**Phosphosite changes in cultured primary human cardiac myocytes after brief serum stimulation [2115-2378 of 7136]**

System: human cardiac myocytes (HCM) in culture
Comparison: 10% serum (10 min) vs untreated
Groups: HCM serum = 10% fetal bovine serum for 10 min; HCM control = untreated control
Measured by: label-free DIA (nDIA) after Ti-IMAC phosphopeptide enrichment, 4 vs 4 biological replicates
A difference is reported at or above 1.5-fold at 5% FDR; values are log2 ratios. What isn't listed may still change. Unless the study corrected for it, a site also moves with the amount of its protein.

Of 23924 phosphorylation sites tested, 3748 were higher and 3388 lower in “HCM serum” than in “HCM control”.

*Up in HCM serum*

| gene name | site | protein id | protein name | log2 fold change | consistent replicates |
| --- | --- | --- | --- | --- | --- |
| AFDN | S181 | P55196 | Afadin | +2.5 | 4/4 |
| HMGN1 | S7 | P05114 | Non-histone chromosomal protein HMG-14 | +2.5 | 4/4 |
| GAREM1 | S780 | Q9H706 | GRB2-associated and regulator of MAPK protein 1 | +2.5 | 4/4 |
| AUP1 | S292 | Q9Y679 | Lipid droplet-regulating VLDL assembly factor AUP1 | +2.5 | 4/4 |
| POLR1F | S304 | Q3B726 | DNA-directed RNA polymerase I subunit RPA43 | +2.5 | 4/4 |
| SYNJ1 | S1295 | O43426 | Synaptojanin-1 | +2.5 | 4/4 |
| HYCC2 | S508 | Q8IXS8 | Hyccin 2 | +2.5 | 4/4 |
| RECQL4 | S27 | O94761 | ATP-dependent DNA helicase Q4 | +2.5 | 4/4 |
| UACA | S1296 | Q9BZF9 | Uveal autoantigen with coiled-coil domains and ankyrin repeats | +2.5 | 4/4 |
| HIP1R | S1045 | O75146 | Huntingtin-interacting protein 1-related protein | +2.5 | 4/4 |
| ARID5B | S1002 | Q14865 | AT-rich interactive domain-containing protein 5B | +2.5 | 4/4 |
| ARFGAP2 | S334 | Q8N6H7 | ADP-ribosylation factor GTPase-activating protein 2 | +2.5 | 4/4 |
| AHCTF1 | S1278 | Q8WYP5 | Protein ELYS | +2.5 | 4/4 |
| RPS27A | T14 | P62979 | Ubiquitin-ribosomal protein eS31 fusion protein | +2.5 | 4/4 |
| TNKS1BP1 | S435 | Q9C0C2 | 182 kDa tankyrase-1-binding protein | +2.5 | 4/4 |
| TOM1L2 | T401 | Q6ZVM7 | TOM1-like protein 2 | +2.5 | 4/4 |
| ERBIN | S569 | Q96RT1 | Erbin | +2.5 | 4/4 |
| FLNA | S1946 | P21333 | Filamin-A | +2.5 | 4/4 |
| MAP1A | S1013 | P78559 | Microtubule-associated protein 1A | +2.5 | 4/4 |
| JUND | S90 | P17535 | Transcription factor JunD | +2.5 | 4/4 |
| ACY1 | S363 | Q03154 | Aminoacylase-1 | +2.5 | 4/4 |
| SIPA1L3 | S1160 | O60292 | Signal-induced proliferation-associated 1-like protein 3 | +2.5 | 4/4 |
| AHDC1 | S18 | Q5TGY3 | Transcription factor Gibbin | +2.5 | 4/4 |
| KIF2C | S166 | Q99661 | Kinesin-like protein KIF2C | +2.5 | 4/4 |
| ZFYVE16 | S654 | Q7Z3T8 | Zinc finger FYVE domain-containing protein 16 | +2.5 | 4/4 |
| ATF6 | S16 | P18850 | Cyclic AMP-dependent transcription factor ATF-6 alpha | +2.5 | 4/4 |
| RAI14 | S512 | Q9P0K7 | Ankycorbin | +2.5 | 4/4 |
| WBP11 | S600 | Q9Y2W2 | WW domain-binding protein 11 | +2.5 | 4/4 |
| TOMM70 | S96 | O94826 | Mitochondrial import receptor subunit TOM70 | +2.5 | 4/4 |
| SMC5 | S35 | Q8IY18 | Structural maintenance of chromosomes protein 5 | +2.5 | 4/4 |
| SVIL | S56 | O95425 | Supervillin | +2.5 | 4/4 |
| SNX14 | S748 | Q9Y5W7 | Sorting nexin-14 | +2.5 | 4/4 |
| CEP43 | T55 | O95684 | Centrosomal protein 43 | +2.4 | 4/4 |
| TENT4B | S484 | Q8NDF8 | Terminal nucleotidyltransferase 4B | +2.4 | 4/4 |
| PDCD5 | S57 | O14737 | Programmed cell death protein 5 | +2.4 | 4/4 |
| CAPRIN2 | T544 | Q6IMN6 | Caprin-2 | +2.4 | 4/4 |
| TNS1 | S1037 | Q9HBL0 | Tensin-1 | +2.4 | 4/4 |
| CASP2 | S157 | P42575 | Caspase-2 | +2.4 | 4/4 |
| GIGYF2 | S593 | Q6Y7W6 | GRB10-interacting GYF protein 2 | +2.4 | 4/4 |
| ZNF629 | S706 | Q9UEG4 | Zinc finger protein 629 | +2.4 | 4/4 |
| CRMP1 | S8 | Q14194 | Dihydropyrimidinase-related protein 1 | +2.4 | 4/4 |
| KIAA1671 | S1757 | Q9BY89 | Uncharacterized protein KIAA1671 | +2.4 | 4/4 |
| GBF1 | S1785 | Q92538 | Golgi-specific brefeldin A-resistance guanine nucleotide exchange factor 1 | +2.4 | 4/4 |
| FARP2 | S446 | O94887 | FERM, ARHGEF and pleckstrin domain-containing protein 2 | +2.4 | 4/4 |
| EPG5 | S943 | Q9HCE0 | Ectopic P granules protein 5 homolog | +2.4 | 4/4 |
| LPIN1 | T135 | Q14693 | Phosphatidate phosphatase LPIN1 | +2.4 | 4/4 |
| MKI67 | S507 | P46013 | Proliferation marker protein Ki-67 | +2.4 | 4/4 |
| NIBAN1 | S633 | Q9BZQ8 | Protein Niban 1 | +2.4 | 4/4 |
| NES | S945 | P48681 | Nestin | +2.4 | 4/4 |
| DDX17 | S64 | Q92841 | Probable ATP-dependent RNA helicase DDX17 | +2.4 | 4/4 |
| MRTFA | T573 | Q969V6 | Myocardin-related transcription factor A | +2.4 | 4/4 |
| RICTOR | S1479 | Q6R327 | Rapamycin-insensitive companion of mTOR | +2.4 | 4/4 |
| TJP1 | S899 | Q07157 | Tight junction protein 1 | +2.4 | 4/4 |
| TACC1 | T257 | O75410 | Transforming acidic coiled-coil-containing protein 1 | +2.4 | 4/4 |
| RFX7 | S418 | Q2KHR2 | DNA-binding protein RFX7 | +2.4 | 4/4 |
| OTUD5 | S354 | Q96G74 | OTU domain-containing protein 5 | +2.4 | 4/4 |
| PRKAR1B | S73 | P31321 | cAMP-dependent protein kinase type I-beta regulatory subunit | +2.4 | 4/4 |
| DYNC1LI1 | T515 | Q9Y6G9 | Cytoplasmic dynein 1 light intermediate chain 1 | +2.4 | 4/4 |
| DYNC1LI1 | T513 | Q9Y6G9 | Cytoplasmic dynein 1 light intermediate chain 1 | +2.4 | 4/4 |
| PPP1R13L | S71 | Q8WUF5 | RelA-associated inhibitor | +2.4 | 4/4 |
| PKP4 | S395 | Q99569 | Plakophilin-4 | +2.4 | 4/4 |
| PRRC2A | T1347 | P48634 | Protein PRRC2A | +2.4 | 4/4 |
| CRYBG3 | S636 | Q68DQ2 | Very large A-kinase anchor protein | +2.4 | 4/4 |
| SALL2 | S222 | Q9Y467 | Sal-like protein 2 | +2.4 | 4/4 |
| HGS | Y237 | O14964 | Hepatocyte growth factor-regulated tyrosine kinase substrate | +2.4 | 4/4 |
| ARHGEF18 | S1348 | Q6ZSZ5 | Rho guanine nucleotide exchange factor 18 | +2.4 | 4/4 |
| UBR5 | S1755 | O95071 | E3 ubiquitin-protein ligase UBR5 | +2.4 | 4/4 |
| LRCH2 | S359 | Q5VUJ6 | Leucine-rich repeat and calponin homology domain-containing protein 2 | +2.4 | 4/4 |
| EXOC4 | T237 | Q96A65 | Exocyst complex component 4 | +2.4 | 4/4 |
| ZC3H13 | S1364 | Q5T200 | Zinc finger CCCH domain-containing protein 13 | +2.4 | 4/4 |
| OSBPL6 | T295 | Q9BZF3 | Oxysterol-binding protein-related protein 6 | +2.4 | 4/4 |
| NCOR1 | S2335 | O75376 | Nuclear receptor corepressor 1 | +2.4 | 4/4 |
| MYO9A | S1559 | B2RTY4 | Unconventional myosin-IXa | +2.4 | 4/4 |
| DIDO1 | S1522 | Q9BTC0 | Death-inducer obliterator 1 | +2.4 | 4/4 |
| UBAP1 | S146 | Q9NZ09 | Ubiquitin-associated protein 1 | +2.4 | 4/4 |
| NHSL1 | T1392 | Q5SYE7 | NHS-like protein 1 | +2.4 | 4/4 |
| LMO7 | T859 | Q8WWI1 | LIM domain only protein 7 | +2.4 | 4/4 |
| PLEKHN1 | S35 | Q494U1 | Pleckstrin homology domain-containing family N member 1 | +2.4 | 4/4 |
| MSH6 | S79 | P52701 | DNA mismatch repair protein Msh6 | +2.4 | 4/4 |
| NEO1 | T1226 | Q92859 | Neogenin | +2.4 | 4/4 |
| CRYBG1 | S1133 | Q9Y4K1 | Beta/gamma crystallin domain-containing protein 1 | +2.4 | 4/4 |
| ELF2 | S363 | Q15723 | ETS-related transcription factor Elf-2 | +2.4 | 4/4 |
| AP3D1 | S710 | O14617 | AP-3 complex subunit delta-1 | +2.4 | 4/4 |
| SLF2 | S176 | Q8IX21 | SMC5-SMC6 complex localization factor protein 2 | +2.4 | 4/4 |
| KDM4B | S566 | O94953 | Lysine-specific demethylase 4B | +2.4 | 4/4 |
| TSHZ3 | T431 | Q63HK5 | Teashirt homolog 3 | +2.4 | 4/4 |
| CASKIN2 | S358 | Q8WXE0 | Caskin-2 | +2.4 | 4/4 |
| PML | S463 | P29590 | Protein PML | +2.4 | 4/4 |
| APBA2 | S283 | Q99767 | Amyloid-beta A4 precursor protein-binding family A member 2 | +2.4 | 4/4 |
| TRIM56 | S469 | Q9BRZ2 | E3 ubiquitin-protein ligase TRIM56 | +2.4 | 4/4 |
| SCARF2 | S543 | Q96GP6 | Scavenger receptor class F member 2 | +2.4 | 4/4 |
| MAPKAPK2 | T334 | P49137 | MAP kinase-activated protein kinase 2 | +2.4 | 4/4 |
| CASP10 | T198 | Q92851 | Caspase-10 | +2.4 | 4/4 |
| PHLDB1 | T1223 | Q86UU1 | Pleckstrin homology-like domain family B member 1 | +2.4 | 4/4 |
| CENPC | T331 | Q03188 | Centromere protein C | +2.4 | 4/4 |
| GATAD2A | S546 | Q86YP4 | Transcriptional repressor p66-alpha | +2.4 | 4/4 |
| SKI | S394 | P12755 | Ski oncogene | +2.4 | 4/4 |
| AUP1 | T367 | Q9Y679 | Lipid droplet-regulating VLDL assembly factor AUP1 | +2.4 | 4/4 |
| SYNJ2 | S1443 | O15056 | Synaptojanin-2 | +2.4 | 4/4 |
| RPS6KB1 | S452 | P23443 | Ribosomal protein S6 kinase beta-1 | +2.4 | 4/4 |
| PTPN11 | S140 | Q06124 | Tyrosine-protein phosphatase non-receptor type 11 | +2.3 | 4/4 |
| ZFYVE9 | S668 | O95405 | Zinc finger FYVE domain-containing protein 9 | +2.3 | 4/4 |
| RGPD4 | S928 | Q7Z3J3 | RanBP2-like and GRIP domain-containing protein 4 | +2.3 | 4/4 |
| CCNT1 | S577 | O60563 | Cyclin-T1 | +2.3 | 4/4 |
| RRP1B | S706 | Q14684 | Ribosomal RNA processing protein 1 homolog B | +2.3 | 4/4 |
| VEZT | S617 | Q9HBM0 | Vezatin | +2.3 | 4/4 |
| GIT2 | S510 | Q14161 | ARF GTPase-activating protein GIT2 | +2.3 | 4/4 |
| ORAI1 | T295 | Q96D31 | Calcium release-activated calcium channel protein 1 | +2.3 | 4/4 |
| ZNF638 | S383 | Q14966 | Zinc finger protein 638 | +2.3 | 4/4 |
| CBX6 | S143 | O95503 | Chromobox protein homolog 6 | +2.3 | 4/4 |
| PEX19 | S35 | P40855 | Peroxisomal biogenesis factor 19 | +2.3 | 4/4 |
| TNRC18 | S2771 | O15417 | Trinucleotide repeat-containing gene 18 protein | +2.3 | 4/4 |
| RNF214 | S51 | Q8ND24 | RING finger protein 214 | +2.3 | 4/4 |
| KCMF1 | S189 | Q9P0J7 | E3 ubiquitin-protein ligase KCMF1 | +2.3 | 4/4 |
| SART3 | S924 | Q15020 | Spliceosome associated factor 3, U4/U6 recycling protein | +2.3 | 4/4 |
| LNPK | S194 | Q9C0E8 | Endoplasmic reticulum junction formation protein lunapark | +2.3 | 4/4 |
| RPTOR | S696 | Q8N122 | Regulatory-associated protein of mTOR | +2.3 | 4/4 |
| ANLN | S339 | Q9NQW6 | Anillin | +2.3 | 4/4 |
| FRS2 | S327 | Q8WU20 | Fibroblast growth factor receptor substrate 2 | +2.3 | 4/4 |
| ERCC6 | T303 | Q03468 | DNA excision repair protein ERCC-6 | +2.3 | 4/4 |
| BMPR2 | S681 | Q13873 | Bone morphogenetic protein receptor type-2 | +2.3 | 4/4 |
| XRCC4 | S315 | Q13426 | DNA repair protein XRCC4 | +2.3 | 4/4 |
| WASHC2A | T935 | Q641Q2 | WASH complex subunit 2A | +2.3 | 4/4 |
| LRCH4 | S521 | O75427 | Leucine-rich repeat and calponin homology domain-containing protein 4 | +2.3 | 4/4 |
| ADAM17 | S747 | P78536 | Disintegrin and metalloproteinase domain-containing protein 17 | +2.3 | 4/4 |
| ARID2 | Y1299 | Q68CP9 | AT-rich interactive domain-containing protein 2 | +2.3 | 4/4 |
| PRKD1 | S219 | Q15139 | Serine/threonine-protein kinase D1 | +2.3 | 4/4 |
| RICTOR | S1396 | Q6R327 | Rapamycin-insensitive companion of mTOR | +2.3 | 4/4 |
| TNIK | S560 | Q9UKE5 | TRAF2 and NCK-interacting protein kinase | +2.3 | 4/4 |
| POM121C | S935 | A8CG34 | Nuclear envelope pore membrane protein POM 121C | +2.3 | 4/4 |
| PDXDC1 | T691 | Q6P996 | Pyridoxal-dependent decarboxylase domain-containing protein 1 | +2.3 | 4/4 |
| UPF3A | S329 | Q9H1J1 | Regulator of nonsense transcripts 3A | +2.3 | 4/4 |

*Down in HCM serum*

| symbol | residue | protein id | description | log2 fold change | consistent replicates |
| --- | --- | --- | --- | --- | --- |
| DAB2 | S436 | P98082 | Disabled homolog 2 | -2.3 | 4/4 |
| USP31 | S914 | Q70CQ4 | Ubiquitin carboxyl-terminal hydrolase 31 | -2.3 | 4/4 |
| PRRC2C | S395 | Q9Y520 | Protein PRRC2C | -2.3 | 4/4 |
| MEF2D | S231 | Q14814 | Myocyte-specific enhancer factor 2D | -2.3 | 4/4 |
| MAST4 | S1947 | O15021 | Microtubule-associated serine/threonine-protein kinase 4 | -2.3 | 4/4 |
| TMF1 | S170 | P82094 | TATA element modulatory factor | -2.3 | 4/4 |
| DENND1A | S523 | Q8TEH3 | DENN domain-containing protein 1A | -2.3 | 4/4 |
| HTT | S1179 | P42858 | Huntingtin | -2.3 | 4/4 |
| AHNAK | S5749 | Q09666 | Neuroblast differentiation-associated protein AHNAK | -2.3 | 4/4 |
| DCP1A | T401 | Q9NPI6 | mRNA-decapping enzyme 1A | -2.3 | 4/4 |
| GATA4 | S412 | P43694 | Transcription factor GATA-4 | -2.3 | 4/4 |
| SYTL2 | S511 | Q9HCH5 | Synaptotagmin-like protein 2 | -2.3 | 4/4 |
| ARHGAP17 | S859 | Q68EM7 | Rho GTPase-activating protein 17 | -2.2 | 4/4 |
| CAMKK2 | S572 | Q96RR4 | Calcium/calmodulin-dependent protein kinase kinase 2 | -2.2 | 4/4 |
| DENND2B | S105 | P78524 | DENN domain-containing protein 2B | -2.2 | 4/4 |
| MEF2A | S235 | Q02078 | Myocyte-specific enhancer factor 2A | -2.2 | 4/4 |
| TIAM1 | S726 | Q13009 | Rho guanine nucleotide exchange factor TIAM1 | -2.2 | 4/4 |
| RBMX | Y320 | P38159 | RNA-binding motif protein, X chromosome | -2.2 | 4/4 |
| GON7 | S20 | Q9BXV9 | EKC/KEOPS complex subunit GON7 | -2.2 | 4/4 |
| FN1 | S2475 | P02751 | Fibronectin | -2.2 | 4/4 |
| ARHGAP23 | S351 | Q9P227 | Rho GTPase-activating protein 23 | -2.2 | 4/4 |
| SLX4 | T1315 | Q8IY92 | Structure-specific endonuclease subunit SLX4 | -2.2 | 4/4 |
| AHNAK | S2010 | Q09666 | Neuroblast differentiation-associated protein AHNAK | -2.2 | 4/4 |
| AHNAK | S2205 | Q09666 | Neuroblast differentiation-associated protein AHNAK | -2.2 | 4/4 |
| AHNAK | S1674 | Q09666 | Neuroblast differentiation-associated protein AHNAK | -2.2 | 4/4 |
| TAF6 | S137 | P49848 | Transcription initiation factor TFIID subunit 6 | -2.2 | 4/4 |
| CNN2 | T252 | Q99439 | Calponin-2 | -2.2 | 4/4 |
| CDK12 | T1244 | Q9NYV4 | Cyclin-dependent kinase 12 | -2.2 | 4/4 |
| HROB | S413 | Q8N3J3 | Homologous recombination OB-fold protein | -2.2 | 4/4 |
| ZNF521 | S273 | Q96K83 | Zinc finger protein 521 | -2.2 | 4/4 |
| FOXO1 | S329 | Q12778 | Forkhead box protein O1 | -2.2 | 4/4 |
| BSDC1 | S166 | Q9NW68 | BSD domain-containing protein 1 | -2.2 | 4/4 |
| ARHGEF17 | S326 | Q96PE2 | Rho guanine nucleotide exchange factor 17 | -2.2 | 4/4 |
| OIP5 | T14 | O43482 | Protein Mis18-beta | -2.2 | 4/4 |
| BCL9L | S926 | Q86UU0 | B-cell CLL/lymphoma 9-like protein | -2.2 | 4/4 |
| XRN1 | S1328 | Q8IZH2 | 5'-3' exoribonuclease 1 | -2.2 | 4/4 |
| GGT7 | S83 | Q9UJ14 | Glutathione hydrolase 7 | -2.2 | 4/4 |
| TBC1D17 | S602 | Q9HA65 | TBC1 domain family member 17 | -2.2 | 4/4 |
| PHLDB1 | S551 | Q86UU1 | Pleckstrin homology-like domain family B member 1 | -2.2 | 4/4 |
| MYCT1 | S138 | Q8N699 | Myc target protein 1 | -2.2 | 4/4 |
| PNMA5 | S128 | Q96PV4 | Paraneoplastic antigen-like protein 5 | -2.2 | 4/4 |
| PNMA5 | S133 | Q96PV4 | Paraneoplastic antigen-like protein 5 | -2.2 | 4/4 |
| PPP1R13L | S292 | Q8WUF5 | RelA-associated inhibitor | -2.2 | 4/4 |
| GALNT2 | S551 | Q10471 | Polypeptide N-acetylgalactosaminyltransferase 2 | -2.2 | 4/4 |
| HIVEP2 | Y344 | P31629 | Transcription factor HIVEP2 | -2.2 | 4/4 |
| PHF3 | S1630 | Q92576 | PHD finger protein 3 | -2.2 | 4/4 |
| NELFE | S281 | P18615 | Negative elongation factor E | -2.2 | 4/4 |
| PRUNE2 | S852 | Q8WUY3 | Protein prune homolog 2 | -2.2 | 4/4 |
| PLEKHO2 | S439 | Q8TD55 | Pleckstrin homology domain-containing family O member 2 | -2.2 | 4/4 |
| MTMR1 | S43 | Q13613 | Phosphatidylinositol-3-phosphate phosphatase MTMR1 | -2.2 | 4/4 |
| AHNAK2 | T408 | Q8IVF2 | Protein AHNAK2 | -2.2 | 4/4 |
| HIVEP1 | S681 | P15822 | Zinc finger protein 40 | -2.2 | 4/4 |
| TSSC4 | S93 | Q9Y5U2 | U5 small nuclear ribonucleoprotein TSSC4 | -2.2 | 4/4 |
| PTPN21 | S660 | Q16825 | Tyrosine-protein phosphatase non-receptor type 21 | -2.2 | 4/4 |
| UBE2O | S401 | Q9C0C9 | (E3-independent) E2 ubiquitin-conjugating enzyme | -2.2 | 4/4 |
| MAGEE1 | S467 | Q9HCI5 | Melanoma-associated antigen E1 | -2.2 | 4/4 |
| MDH1 | S89 | P40925 | Malate dehydrogenase, cytoplasmic | -2.2 | 4/4 |
| MLXIP | S9 | Q9HAP2 | MLX-interacting protein | -2.2 | 4/4 |
| GEN1 | S802 | Q17RS7 | Flap endonuclease GEN homolog 1 | -2.2 | 4/4 |
| KIAA0930 | S267 | Q6ICG6 | Uncharacterized protein KIAA0930 | -2.2 | 4/4 |
| CPEB2 | S89 | Q7Z5Q1 | Cytoplasmic polyadenylation element-binding protein 2 | -2.2 | 4/4 |
| SYNM | S1044 and/or S1049 | O15061 | Synemin | -2.2 | 4/4 |
| CCNI | S366 | Q14094 | Cyclin-I | -2.2 | 4/4 |
| LSM14B | S165 | Q9BX40 | Protein LSM14 homolog B | -2.2 | 4/4 |
| HECTD1 | S1567 | Q9ULT8 | E3 ubiquitin-protein ligase HECTD1 | -2.2 | 4/4 |
| ZNF106 | T357 | Q9H2Y7 | Zinc finger protein 106 | -2.2 | 4/4 |
| DACT3 | S520 | Q96B18 | Dapper homolog 3 | -2.2 | 4/4 |
| HIVEP1 | S1368 | P15822 | Zinc finger protein 40 | -2.2 | 4/4 |
| C8orf33 | T19 | Q9H7E9 | UPF0488 protein C8orf33 | -2.2 | 4/4 |
| PTPN13 | S2032 | Q12923 | Tyrosine-protein phosphatase non-receptor type 13 | -2.2 | 4/4 |
| ANK3 | S1405 | Q12955 | Ankyrin-3 | -2.2 | 4/4 |
| STX5 | S240 | Q13190 | Syntaxin-5 | -2.2 | 4/4 |
| UNC45A | T8 | Q9H3U1 | Protein unc-45 homolog A | -2.2 | 4/4 |
| SP110 | S150 | Q9HB58 | Sp110 nuclear body protein | -2.1 | 4/4 |
| MAST2 | S66 | Q6P0Q8 | Microtubule-associated serine/threonine-protein kinase 2 | -2.1 | 4/4 |
| PHLDB1 | S1004 | Q86UU1 | Pleckstrin homology-like domain family B member 1 | -2.1 | 4/4 |
| TRMT1 | S625 | Q9NXH9 | tRNA (guanine(26)-N(2))-dimethyltransferase | -2.1 | 4/4 |
| EPB41L5 | S550 | Q9HCM4 | Band 4.1-like protein 5 | -2.1 | 4/4 |
| PSRC1 | S122 | Q6PGN9 | Proline/serine-rich coiled-coil protein 1 | -2.1 | 4/4 |
| C2CD3 | S2146 | Q4AC94 | C2 domain-containing protein 3 | -2.1 | 4/4 |
| PKP4 | Y224 | Q99569 | Plakophilin-4 | -2.1 | 4/4 |
| SUPT20H | S524 | Q8NEM7 | Transcription factor SPT20 homolog | -2.1 | 4/4 |
| NACA | S1018 | E9PAV3 | Nascent polypeptide-associated complex subunit alpha, muscle-specific form | -2.1 | 4/4 |
| COL6A1 | S766 | P12109 | Collagen alpha-1(VI) chain | -2.1 | 4/4 |
| TASOR2 | S1220 | Q5VWN6 | Protein TASOR 2 | -2.1 | 4/4 |
| KIRREL1 | T703 | Q96J84 | Kin of IRRE-like protein 1 | -2.1 | 4/4 |
| HIVEP2 | S439 | P31629 | Transcription factor HIVEP2 | -2.1 | 4/4 |
| NEK11 | S387 | Q8NG66 | Serine/threonine-protein kinase Nek11 | -2.1 | 4/4 |
| PHRF1 | S566 | Q9P1Y6 | PHD and RING finger domain-containing protein 1 | -2.1 | 4/4 |
| HIVEP1 | S1735 | P15822 | Zinc finger protein 40 | -2.1 | 4/4 |
| TNIK | S1021 | Q9UKE5 | TRAF2 and NCK-interacting protein kinase | -2.1 | 4/4 |
| STK24 | S381 | Q9Y6E0 | Serine/threonine-protein kinase 24 | -2.1 | 4/4 |
| AHNAK2 | S1680 | Q8IVF2 | Protein AHNAK2 | -2.1 | 4/4 |
| DGKA | T354 | P23743 | Diacylglycerol kinase alpha | -2.1 | 4/4 |
| SPAG9 | T586 | O60271 | C-Jun-amino-terminal kinase-interacting protein 4 | -2.1 | 4/4 |
| BRD8 | S383 | Q9H0E9 | Bromodomain-containing protein 8 | -2.1 | 4/4 |
| INO80D | S232 | Q53TQ3 | INO80 complex subunit D | -2.1 | 4/4 |
| PCDHGC3 | T788 | Q9UN70 | Protocadherin gamma-C3 | -2.1 | 4/4 |
| BANP | S100 | Q8N9N5 | Protein BANP | -2.1 | 4/4 |
| ALKBH8 | S550 | Q96BT7 | tRNA (carboxymethyluridine(34)-5-O)-methyltransferase ALKBH8 | -2.1 | 4/4 |
| LARP6 | S409 | Q9BRS8 | La-related protein 6 | -2.1 | 4/4 |
| TNRC6A | S1509 | Q8NDV7 | Trinucleotide repeat-containing gene 6A protein | -2.1 | 4/4 |
| ACD | S349 | Q96AP0 | Adrenocortical dysplasia protein homolog | -2.1 | 4/4 |
| FRMD8 | T419 | Q9BZ67 | FERM domain-containing protein 8 | -2.1 | 4/4 |
| MLLT6 | S378 | P55198 | Protein AF-17 | -2.1 | 4/4 |
| ILF2 | S52 | Q12905 | Interleukin enhancer-binding factor 2 | -2.1 | 4/4 |
| TGIF1 | S286 | Q15583 | Homeobox protein TGIF1 | -2.1 | 4/4 |
| ARMC9 | T631 | Q7Z3E5 | LisH domain-containing protein ARMC9 | -2.1 | 4/4 |
| CFAP97 | S488 | Q9P2B7 | Cilia- and flagella-associated protein 97 | -2.1 | 4/4 |
| CPNE3 | S243 | O75131 | Copine-3 | -2.1 | 4/4 |
| TRIP12 | S987 | Q14669 | E3 ubiquitin-protein ligase TRIP12 | -2.1 | 4/4 |
| ADGRL1 | T1173 | O94910 | Adhesion G protein-coupled receptor L1 | -2.1 | 4/4 |
| ZYX | S259 | Q15942 | Zyxin | -2.1 | 4/4 |
| LRRFIP1 | S120 | Q32MZ4 | Leucine-rich repeat flightless-interacting protein 1 | -2.1 | 4/4 |
| TANC1 | S63 | Q9C0D5 | Protein TANC1 | -2.1 | 4/4 |
| DLG3 | Y367 | Q92796 | Disks large homolog 3 | -2.1 | 4/4 |
| RPL23 | S17 | P62829 | Large ribosomal subunit protein uL14 | -2.1 | 4/4 |
| LMOD1 | S520 | P29536 | Leiomodin-1 | -2.1 | 4/4 |
| PPP6R1 | Y700 | Q9UPN7 | Serine/threonine-protein phosphatase 6 regulatory subunit 1 | -2.1 | 4/4 |
| SNAP29 | S77 | O95721 | Synaptosomal-associated protein 29 | -2.1 | 4/4 |
| SH3BP4 | S279 | Q9P0V3 | SH3 domain-binding protein 4 | -2.1 | 4/4 |
| ZFHX3 | S2789 | Q15911 | Zinc finger homeobox protein 3 | -2.1 | 4/4 |
| SYNPO2 | S1079 | Q9UMS6 | Synaptopodin-2 | -2.1 | 4/4 |
| TAOK1 | T480 | Q7L7X3 | Serine/threonine-protein kinase TAO1 | -2.1 | 4/4 |
| ESYT2 | T701 | A0FGR8 | Extended synaptotagmin-2 | -2.1 | 4/4 |
| FAM83G | S610 | A6ND36 | Protein FAM83G | -2.1 | 4/4 |
| STARD13 | S314 | Q9Y3M8 | StAR-related lipid transfer protein 13 | -2.1 | 4/4 |
| BCAS3 | S574 | Q9H6U6 | BCAS3 microtubule associated cell migration factor | -2.1 | 4/4 |
| HERC1 | S1541 | Q15751 | Probable E3 ubiquitin-protein ligase HERC1 | -2.1 | 4/4 |
| PNPLA6 | S116 | Q8IY17 | Patatin-like phospholipase domain-containing protein 6 | -2.1 | 4/4 |
| FRS2 | Y306 | Q8WU20 | Fibroblast growth factor receptor substrate 2 | -2.1 | 4/4 |
| LPP | T156 | Q93052 | Lipoma-preferred partner | -2.1 | 4/4 |